LYS1 Carboxynorspermidine synthase in Roseburia intestinalis [C7GAJ7]

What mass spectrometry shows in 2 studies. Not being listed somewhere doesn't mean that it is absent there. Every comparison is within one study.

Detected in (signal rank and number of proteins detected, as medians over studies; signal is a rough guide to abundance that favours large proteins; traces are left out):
- cultured cells; no. 590 of 1600 (2 studies, 440 to 740)

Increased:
- growth on AcGGM vs growth on glucose [intracellular proteins of Roseburia intestinalis L1-82 cultured in YCFA medium]: 2.7× (n=3)
- duloxetine plus isosteviol vs DMSO control [Roseburia intestinalis cultures grown anaerobically in mGAM medium]: 1.3× (n=3)